G1SQG6 – SERPIN domain-containing protein in Oryctolagus cuniculus

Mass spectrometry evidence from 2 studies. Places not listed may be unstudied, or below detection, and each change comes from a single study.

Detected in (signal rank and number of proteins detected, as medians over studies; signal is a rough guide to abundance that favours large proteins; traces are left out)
  heart left ventricle; rank 1100 of 4300 (1 study)

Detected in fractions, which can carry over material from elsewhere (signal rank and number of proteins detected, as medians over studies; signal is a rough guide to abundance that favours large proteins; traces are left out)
  blood serum, depleted of abundant proteins; rank 83 of 310 (1 study)
  blood serum, depleted of abundant proteins (Oryctolagus cuniculus with Schistosoma japonicum); rank 81 of 280 (1 study)